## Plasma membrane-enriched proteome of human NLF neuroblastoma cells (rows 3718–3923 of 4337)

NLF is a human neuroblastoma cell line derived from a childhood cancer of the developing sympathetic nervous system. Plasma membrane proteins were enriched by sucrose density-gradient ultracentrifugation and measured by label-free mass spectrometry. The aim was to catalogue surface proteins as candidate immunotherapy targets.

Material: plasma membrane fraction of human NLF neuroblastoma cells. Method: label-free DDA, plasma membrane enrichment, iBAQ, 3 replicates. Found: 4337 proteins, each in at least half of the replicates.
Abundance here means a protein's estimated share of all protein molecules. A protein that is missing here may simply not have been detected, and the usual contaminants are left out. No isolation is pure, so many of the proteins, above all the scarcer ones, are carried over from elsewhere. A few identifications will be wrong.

| gene name | protein id | protein | abundance (ppm) | known location |
| --- | --- | --- | --- | --- |
| PCNX3 | Q9H6A9 | Pecanex-like protein 3 | 2.8 | membrane |
| ARMC9 | Q7Z3E5 | LisH domain-containing protein ARMC9 | 2.8 | cytoplasm and cytoskeleton |
| PLXNA3 | P51805 | Plexin-A3 | 2.8 | cell membrane |
| GOLGA3 | Q08378 | Golgin subfamily A member 3 | 2.8 | cytoplasm and Golgi |
| HEATR1 | Q9H583 | HEAT repeat-containing protein 1 | 2.8 | nucleus and nucleolus |
| CSNK1E | P49674 | Casein kinase I isoform epsilon | 2.8 | cytoplasm and nucleus |
| IL17RA | Q96F46 | Interleukin-17 receptor A | 2.8 | cell membrane and secreted |
| POLA2 | Q14181 | DNA polymerase alpha subunit B | 2.7 | nucleus |
| IRF3 | Q14653 | Interferon regulatory factor 3 | 2.7 | cytoplasm and nucleus |
| NOC4L | Q9BVI4 | Nucleolar complex protein 4 homolog | 2.7 | nucleus and nucleolus |
| PLCG1 | P19174 | 1-phosphatidylinositol 4,5-bisphosphate phosphodiesterase gamma-1 | 2.7 | cell projection and lamellipodium |
| PDXK | O00764 | Pyridoxal kinase | 2.7 | cytoplasm and cytosol |
| MRPL17 | Q9NRX2 | Large ribosomal subunit protein bL17m | 2.7 | mitochondrion |
| NAGLU | P54802 | Alpha-N-acetylglucosaminidase | 2.7 | lysosome |
| ZC3H11A | O75152 | Zinc finger CCCH domain-containing protein 11A | 2.7 | nucleus |
| GNPTAB | Q3T906 | N-acetylglucosamine-1-phosphotransferase subunits alpha/beta | 2.7 | Golgi |
| STRN3 | Q13033 | Striatin-3 | 2.7 | cytoplasm and membrane |
| DHPS | P49366 | Deoxyhypusine synthase | 2.7 |  |
| ASRGL1 | Q7L266 | Isoaspartyl peptidase/L-asparaginase | 2.7 | cytoplasm |
| PRMT3 | O60678 | Protein arginine N-methyltransferase 3 | 2.7 | cytoplasm and cytosol |
| MLST8 | Q9BVC4 | Target of rapamycin complex subunit LST8 | 2.7 | lysosome and cytoplasm |
| SEMA3A | Q14563 | Semaphorin-3A | 2.7 | secreted |
| SLC45A4 | Q5BKX6 | Solute carrier family 45 member 4 | 2.7 | membrane |
| RRP1 | P56182 | Ribosomal RNA processing protein 1 homolog A | 2.7 | nucleus and nucleolus |
| WRAP53 | Q9BUR4 | Telomerase Cajal body protein 1 | 2.6 | nucleus and cajal body |
| ASTN2 | O75129 | Astrotactin-2 | 2.6 | membrane and perikaryon |
| IDE | P14735 | Insulin-degrading enzyme | 2.6 | cytoplasm and cytosol |
| ATRN | O75882 | Attractin | 2.6 | cell membrane and secreted |
| SMCHD1 | A6NHR9 | Structural maintenance of chromosomes flexible hinge domain-containing protein 1 | 2.6 | chromosome |
| PASK | Q96RG2 | PAS domain-containing serine/threonine-protein kinase | 2.6 | cytoplasm and nucleus |
| PEX3 | P56589 | Peroxisomal biogenesis factor 3 | 2.6 | peroxisome |
| AFG2A | Q8NB90 | ATPase family gene 2 protein homolog A | 2.6 | cytoplasm and mitochondrion |
| EXOC6B | Q9Y2D4 | Exocyst complex component 6B | 2.6 |  |
| KIFAP3 | Q92845 | Kinesin-associated protein 3 | 2.6 |  |
| TPST2 | O60704 | Protein-tyrosine sulfotransferase 2 | 2.6 | Golgi |
| DMTN | Q08495 | Dematin | 2.6 | cytoplasm and cytosol |
| TCIRG1 | Q13488 | V-type proton ATPase 116 kDa subunit a 3 | 2.6 | membrane |
| DERA | Q9Y315 | Deoxyribose-phosphate aldolase | 2.6 | cytoplasm and cytoplasmic granule |
| TMC6 | Q7Z403 | Transmembrane channel-like protein 6 | 2.6 | endoplasmic reticulum and Golgi |
| PIP4K2C | Q8TBX8 | Phosphatidylinositol 5-phosphate 4-kinase type-2 gamma | 2.6 | endoplasmic reticulum and cytoplasm |
| CARMIL1 | Q5VZK9 | F-actin-uncapping protein LRRC16A | 2.6 | cytoplasm and cytoskeleton |
| ELOA | Q14241 | Elongin-A | 2.6 | nucleus |
| NOL11 | Q9H8H0 | Nucleolar protein 11 | 2.6 | nucleus and nucleolus |
| USP9X | Q93008 | Ubiquitin carboxyl-terminal hydrolase 9X | 2.6 | cytoplasm and cytosol |
| SDAD1 | Q9NVU7 | Protein SDA1 homolog | 2.6 | nucleus and nucleolus |
| TELO2 | Q9Y4R8 | Telomere length regulation protein TEL2 homolog | 2.6 | cytoplasm and membrane |
| DNM3 | Q9UQ16 | Dynamin-3 | 2.5 | cytoplasm and cytoskeleton |
| DOCK1 | Q14185 | Dedicator of cytokinesis protein 1 | 2.5 | cytoplasm and membrane |
| BTBD2 | Q9BX70 | BTB/POZ domain-containing protein 2 | 2.5 | cytoplasm |
| TMC7 | Q7Z402 | Transmembrane channel-like protein 7 | 2.5 | membrane |
| FBXO30 | Q8TB52 | F-box only protein 30 | 2.5 |  |
| COL6A2 | P12110 | Collagen alpha-2(VI) chain | 2.5 | secreted and extracellular space |
| ACBD3 | Q9H3P7 | Golgi resident protein GCP60 | 2.5 | Golgi and mitochondrion |
| TMEM131 | Q92545 | Transmembrane protein 131 | 2.5 | membrane |
| SPATS2 | Q86XZ4 | Spermatogenesis-associated serine-rich protein 2 | 2.5 | cytoplasm |
| STXBP4 | Q6ZWJ1 | Syntaxin-binding protein 4 | 2.5 | cytoplasm |
| CDH6 | P55285 | Cadherin-6 | 2.5 | cell membrane |
| ORC4 | O43929 | Origin recognition complex subunit 4 | 2.5 | nucleus |
| RTCA | O00442 | RNA 3'-terminal phosphate cyclase | 2.5 | nucleus and nucleoplasm |
| CTNNBL1 | Q8WYA6 | Beta-catenin-like protein 1 | 2.5 | nucleus and cytoplasm |
| POLG2 | Q9UHN1 | DNA polymerase subunit gamma-2 | 2.5 | mitochondrion |
| TRMT10C | Q7L0Y3 | tRNA methyltransferase 10 homolog C | 2.5 | mitochondrion |
| GPSM2 | P81274 | G-protein-signaling modulator 2 | 2.5 | cytoplasm and cell cortex |
| TTC13 | Q8NBP0 | Tetratricopeptide repeat protein 13 | 2.5 |  |
| MAPK3 | P27361 | Mitogen-activated protein kinase 3 | 2.5 | cytoplasm and nucleus |
| GNL3L | Q9NVN8 | Guanine nucleotide-binding protein-like 3-like protein | 2.5 | nucleus and nucleolus |
| PLTP | P55058 | Phospholipid transfer protein | 2.4 | secreted and nucleus |
| KIF11 | P52732 | Kinesin-like protein KIF11 | 2.4 | cytoplasm and cytoskeleton |
| SPECC1L | Q69YQ0 | Cytospin-A | 2.4 | cytoplasm and cytoskeleton |
| EHBP1 | Q8NDI1 | EH domain-binding protein 1 | 2.4 | cytoplasm and membrane |
| SLC6A8 | P48029 | Sodium- and chloride-dependent creatine transporter 1 | 2.4 | cell membrane and apical cell membrane |
| PCDHGC3 | Q9UN70 | Protocadherin gamma-C3 | 2.4 | cell membrane |
| CDC42BPB | Q9Y5S2 | Serine/threonine-protein kinase MRCK beta | 2.4 | cytoplasm and cell membrane |
| PKN1 | Q16512 | Serine/threonine-protein kinase N1 | 2.4 | cytoplasm and nucleus |
| BABAM1 | Q9NWV8 | BRISC and BRCA1-A complex member 1 | 2.4 | cytoplasm and nucleus |
| PRKCD | Q05655 | Protein kinase C delta type | 2.4 | cytoplasm and perinuclear region |
| HNRNPLL | Q8WVV9 | Heterogeneous nuclear ribonucleoprotein L-like | 2.4 |  |
| HEATR6 | Q6AI08 | HEAT repeat-containing protein 6 | 2.4 |  |
| RBM10 | P98175 | RNA-binding protein 10 | 2.4 | nucleus |
| SHMT1 | P34896 | Serine hydroxymethyltransferase, cytosolic | 2.4 | cytoplasm |
| TYRO3 | Q06418 | Tyrosine-protein kinase receptor TYRO3 | 2.4 | cell membrane |
| PLEKHO2 | Q8TD55 | Pleckstrin homology domain-containing family O member 2 | 2.4 |  |
| COG3 | Q96JB2 | Conserved oligomeric Golgi complex subunit 3 | 2.4 | Golgi |
| BPNT1 | O95861 | 3'(2'),5'-bisphosphate nucleotidase 1 | 2.4 |  |
| GSR | P00390 | Glutathione reductase, mitochondrial | 2.4 | mitochondrion and cytoplasm |
| LRRN2 | O75325 | Leucine-rich repeat neuronal protein 2 | 2.4 | membrane |
| TIAM1 | Q13009 | Rho guanine nucleotide exchange factor TIAM1 | 2.4 | cell junction and cell membrane |
| LRSAM1 | Q6UWE0 | E3 ubiquitin-protein ligase LRSAM1 | 2.4 | cytoplasm |
| PRPH | P41219 | Peripherin | 2.4 | cytoplasm and cytoskeleton |
| SNW1 | Q13573 | SNW domain-containing protein 1 | 2.4 | nucleus |
| ADCYAP1R1 | P41586 | Pituitary adenylate cyclase-activating polypeptide type I receptor | 2.4 | cell membrane |
| PML | P29590 | Protein PML | 2.4 | nucleus and nucleoplasm |
| CLSTN3 | Q9BQT9 | Calsyntenin-3 | 2.4 | postsynaptic cell membrane and endoplasmic reticulum |
| PLEKHA5 | Q9HAU0 | Pleckstrin homology domain-containing family A member 5 | 2.4 | cytoplasm |
| TTC17 | Q96AE7 | Tetratricopeptide repeat protein 17 | 2.3 | cytoplasm and cell membrane |
| HERPUD2 | Q9BSE4 | Homocysteine-responsive endoplasmic reticulum-resident ubiquitin-like domain member 2 protein | 2.3 | membrane |
| DDX24 | Q9GZR7 | ATP-dependent RNA helicase DDX24 | 2.3 | cytoplasm and nucleus |
| NMD3 | Q96D46 | 60S ribosomal export protein NMD3 | 2.3 | cytoplasm and nucleus |
| KBTBD2 | Q8IY47 | Kelch repeat and BTB domain-containing protein 2 | 2.3 |  |
| HTATSF1 | O43719 | 17S U2 SnRNP complex component HTATSF1 | 2.3 | nucleus and chromosome |
| SLIT2 | O94813 | Slit homolog 2 protein | 2.3 | secreted |
| PXN | P49023 | Paxillin | 2.3 | cytoplasm and cytoskeleton |
| SPAST | Q9UBP0 | Spastin | 2.3 | membrane and endoplasmic reticulum |
| WWP2 | O00308 | NEDD4-like E3 ubiquitin-protein ligase WWP2 | 2.3 | nucleus |
| ARHGAP23 | Q9P227 | Rho GTPase-activating protein 23 | 2.3 |  |
| NUP188 | Q5SRE5 | Nucleoporin NUP188 | 2.3 | nucleus and nuclear pore complex |
| ELAPOR2 | A8MWY0 | Endosome/lysosome-associated apoptosis and autophagy regulator family member 2 | 2.3 | cell membrane |
| TCERG1 | O14776 | Transcription elongation regulator 1 | 2.3 | nucleus |
| DHX8 | Q14562 | ATP-dependent RNA helicase DHX8 | 2.3 | nucleus |
| NUDCD1 | Q96RS6 | NudC domain-containing protein 1 | 2.2 | cytoplasm and nucleus |
| MXRA8 | Q9BRK3 | Matrix remodeling-associated protein 8 | 2.2 | cell membrane and cell junction |
| AFG2B | Q9BVQ7 | ATPase family gene 2 protein homolog B | 2.2 | cytoplasm and cytoskeleton |
| PRRC2C | Q9Y520 | Protein PRRC2C | 2.2 | cytoplasm and stress granule |
| UCHL3 | P15374 | Ubiquitin carboxyl-terminal hydrolase isozyme L3 | 2.2 | cytoplasm |
| RCL1 | Q9Y2P8 | RNA 3'-terminal phosphate cyclase-like protein | 2.2 | nucleus and nucleolus |
| ZNRF3 | Q9ULT6 | E3 ubiquitin-protein ligase ZNRF3 | 2.2 | cell membrane |
| SRGAP2 | O75044 | SLIT-ROBO Rho GTPase-activating protein 2 | 2.2 | cell membrane and cell projection |
| BICD1 | Q96G01 | Protein bicaudal D homolog 1 | 2.2 | Golgi |
| CNOT11 | Q9UKZ1 | CCR4-NOT transcription complex subunit 11 | 2.2 | cytoplasm and nucleus |
| CEP41 | Q9BYV8 | Centrosomal protein of 41 kDa | 2.2 | cytoplasm and cytoskeleton |
| GGA2 | Q9UJY4 | ADP-ribosylation factor-binding protein GGA2 | 2.2 | Golgi and endosome membrane |
| TENM2 | Q9NT68 | Teneurin-2 | 2.2 | cell membrane and presynaptic cell membrane |
| IMPDH1 | P20839 | Inosine-5'-monophosphate dehydrogenase 1 | 2.2 | cytoplasm and nucleus |
| GOT2 | P00505 | Aspartate aminotransferase, mitochondrial | 2.2 | mitochondrion and cell membrane |
| YTHDF1 | Q9BYJ9 | YTH domain-containing family protein 1 | 2.2 | cytoplasm and p-body |
| EI24 | O14681 | Etoposide-induced protein 2.4 homolog | 2.2 | nucleus and cytoplasm |
| CHM | P24386 | Rab proteins geranylgeranyltransferase component A 1 | 2.2 | cytoplasm and cytosol |
| WASHC5 | Q12768 | WASH complex subunit 5 | 2.2 | cytoplasm and cytosol |
| CDC16 | Q13042 | Cell division cycle protein 16 homolog | 2.2 | cytoplasm and cytoskeleton |
| NCK2 | O43639 | Cytoplasmic protein NCK2 | 2.2 | cytoplasm and endoplasmic reticulum |
| PGAP1 | Q75T13 | GPI inositol-deacylase | 2.2 | endoplasmic reticulum |
| POLE | Q07864 | DNA polymerase epsilon catalytic subunit A | 2.2 | nucleus |
| PIH1D1 | Q9NWS0 | PIH1 domain-containing protein 1 | 2.2 | nucleus |
| CAMSAP2 | Q08AD1 | Calmodulin-regulated spectrin-associated protein 2 | 2.2 | cytoplasm and cytoskeleton |
| ACVR1B | P36896 | Activin receptor type-1B | 2.2 | cell membrane |
| GTF2F1 | P35269 | General transcription factor IIF subunit 1 | 2.2 | nucleus |
| GPHN | Q9NQX3 | Gephyrin | 2.1 | postsynaptic cell membrane and cell membrane |
| TMCC1 | O94876 | Transmembrane and coiled-coil domains protein 1 | 2.1 | endoplasmic reticulum |
| CKAP2 | Q8WWK9 | Cytoskeleton-associated protein 2 | 2.1 | cytoplasm and cytoskeleton |
| DNMBP | Q6XZF7 | Dynamin-binding protein | 2.1 | cytoplasm and Golgi |
| CLIP3 | Q96DZ5 | CAP-Gly domain-containing linker protein 3 | 2.1 | cell membrane and cytoplasm |
| CIP2A | Q8TCG1 | Protein CIP2A | 2.1 | cytoplasm and chromosome |
| MYRF | Q9Y2G1 | Myelin regulatory factor | 2.1 | endoplasmic reticulum and nucleus |
| EHBP1L1 | Q8N3D4 | EH domain-binding protein 1-like protein 1 | 2.1 | endosome |
| FNBP1L | Q5T0N5 | Formin-binding protein 1-like | 2.1 | cytoplasm and cytoskeleton |
| EYA3 | Q99504 | Protein phosphatase EYA3 | 2.1 | cytoplasm and nucleus |
| EXOC6 | Q8TAG9 | Exocyst complex component 6 | 2.1 | cytoplasm and perinuclear region |
| ARIH1 | Q9Y4X5 | E3 ubiquitin-protein ligase ARIH1 | 2.1 | cytoplasm and nucleus |
| ERAP1 | Q9NZ08 | Endoplasmic reticulum aminopeptidase 1 | 2.1 | endoplasmic reticulum |
| PPP1R9A | Q9ULJ8 | Neurabin-1 | 2.1 | cytoplasm and cytoskeleton |
| RMND5A | Q9H871 | E3 ubiquitin-protein transferase RMND5A | 2.1 | nucleus and nucleoplasm |
| PGAP6 | Q9HCN3 | Post-GPI attachment to proteins factor 6 | 2.1 | cell membrane and lysosome |
| SHTN1 | A0MZ66 | Shootin-1 | 2.1 | perikaryon and cell projection |
| TRMT1L | Q7Z2T5 | tRNA (guanine(27)-N(2))-dimethyltransferase | 2.1 | nucleus and nucleolus |
| KIF23 | Q02241 | Kinesin-like protein KIF23 | 2.1 | nucleus and cytoplasm |
| ARHGEF17 | Q96PE2 | Rho guanine nucleotide exchange factor 17 | 2.1 |  |
| CTTNBP2NL | Q9P2B4 | CTTNBP2 N-terminal-like protein | 2.1 | cell projection and lamellipodium |
| PTPN13 | Q12923 | Tyrosine-protein phosphatase non-receptor type 13 | 2.1 | cytoplasm and cytoskeleton |
| MTMR2 | Q13614 | Phosphatidylinositol-3,5-bisphosphate 3-phosphatase MTMR2 | 2.1 | cytoplasm and early endosome membrane |
| FHOD1 | Q9Y613 | FH1/FH2 domain-containing protein 1 | 2 | cytoplasm and cytoskeleton |
| MSH6 | P52701 | DNA mismatch repair protein Msh6 | 2 | nucleus and chromosome |
| DOCK10 | Q96BY6 | Dedicator of cytokinesis protein 10 | 2 | nucleus and cytoplasm |
| MYLK | Q15746 | Myosin light chain kinase, smooth muscle | 2 | cytoplasm and cell projection |
| ABCC10 | Q5T3U5 | ATP-binding cassette sub-family C member 10 | 2 | cell membrane and basolateral cell membrane |
| LGR5 | O75473 | Leucine-rich repeat-containing G-protein coupled receptor 5 | 2 | cell membrane and Golgi |
| AKT3 | Q9Y243 | RAC-gamma serine/threonine-protein kinase | 2 | nucleus and cytoplasm |
| UBE4A | Q14139 | Ubiquitin conjugation factor E4 A | 2 | cytoplasm |
| TRPM4 | Q8TD43 | Transient receptor potential cation channel subfamily M member 4 | 2 | cell membrane and endoplasmic reticulum |
| KAT7 | O95251 | Histone acetyltransferase KAT7 | 2 | nucleus and chromosome |
| NTRK3 | Q16288 | NT-3 growth factor receptor | 2 | membrane |
| ICA1 | Q05084 | Islet cell autoantigen 1 | 2 | cytoplasm and cytosol |
| GALNT11 | Q8NCW6 | Polypeptide N-acetylgalactosaminyltransferase 11 | 2 | Golgi |
| NELFCD | Q8IXH7 | Negative elongation factor C/D | 2 | nucleus |
| DPH2 | Q9BQC3 | 2-(3-amino-3-carboxypropyl)histidine synthase subunit 2 | 2 |  |
| IPO11 | Q9UI26 | Importin-11 | 2 | cytoplasm and nucleus |
| PDS5B | Q9NTI5 | Sister chromatid cohesion protein PDS5 homolog B | 2 | nucleus |
| MTMR14 | Q8NCE2 | Phosphatidylinositol-3,5-bisphosphate 3-phosphatase MTMR14 | 2 | cytoplasm |
| ANAPC4 | Q9UJX5 | Anaphase-promoting complex subunit 4 | 2 | nucleus |
| PEPD | P12955 | Xaa-Pro dipeptidase | 2 |  |
| CERK | Q8TCT0 | Ceramide kinase | 2 | cytoplasm and cell membrane |
| TRAF4 | Q9BUZ4 | TNF receptor-associated factor 4 | 2 | cytoplasm and nucleus |
| GLE1 | Q53GS7 | mRNA export factor GLE1 | 2 | nucleus and cytoplasm |
| RABGAP1 | Q9Y3P9 | Rab GTPase-activating protein 1 | 2 | cytoplasm and cytosol |
| ABCD4 | O14678 | Lysosomal cobalamin transporter ABCD4 | 2 | endoplasmic reticulum and lysosome |
| INTS4 | Q96HW7 | Integrator complex subunit 4 | 2 | nucleus and cytoplasm |
| KLC4 | Q9NSK0 | Kinesin light chain 4 | 1.9 | cytoplasm and cytoskeleton |
| NHSL3 | Q9P206 | NHS-like protein 3 | 1.9 |  |
| DHX57 | Q6P158 | Putative ATP-dependent RNA helicase DHX57 | 1.9 |  |
| PPP1R10 | Q96QC0 | Serine/threonine-protein phosphatase 1 regulatory subunit 10 | 1.9 | nucleus and chromosome |
| NT5DC2 | Q9H857 | 5'-nucleotidase domain-containing protein 2 | 1.9 | cytoplasm |
| NOL10 | Q9BSC4 | Nucleolar protein 10 | 1.9 | nucleus and nucleolus |
| TRPM7 | Q96QT4 | Transient receptor potential cation channel subfamily M member 7 | 1.9 | cell membrane and cytoplasmic vesicle membrane |
| PRKD3 | O94806 | Serine/threonine-protein kinase D3 | 1.9 | cytoplasm and membrane |
| MAPK7 | Q13164 | Mitogen-activated protein kinase 7 | 1.9 | cytoplasm and nucleus |
| ATP9B | O43861 | Probable phospholipid-transporting ATPase IIB | 1.9 | Golgi |
| EDEM3 | Q9BZQ6 | ER degradation-enhancing alpha-mannosidase-like protein 3 | 1.9 | endoplasmic reticulum |
| ILK | Q13418 | Scaffold protein ILK | 1.9 | cell junction and focal adhesion |
| COQ6 | Q9Y2Z9 | Ubiquinone biosynthesis monooxygenase COQ6, mitochondrial | 1.9 | mitochondrion and Golgi |
| PPIP5K2 | O43314 | Inositol hexakisphosphate and diphosphoinositol-pentakisphosphate kinase 2 | 1.9 | cytoplasm and cytosol |
| CTNND2 | Q9UQB3 | Catenin delta-2 | 1.9 | nucleus and cell junction |
| NAT10 | Q9H0A0 | RNA cytidine acetyltransferase | 1.9 | nucleus and nucleolus |
| GNL2 | Q13823 | Nucleolar GTP-binding protein 2 | 1.9 | nucleus and nucleolus |
| EDNRA | P25101 | Endothelin-1 receptor | 1.9 | cell membrane |
| CACHD1 | Q5VU97 | VWFA and cache domain-containing protein 1 | 1.9 | membrane |
| INTS15 | Q96N11 | Integrator complex subunit 15 | 1.9 | nucleus and chromosome |
| ARFGEF2 | Q9Y6D5 | Brefeldin A-inhibited guanine nucleotide-exchange protein 2 | 1.9 | cytoplasm and membrane |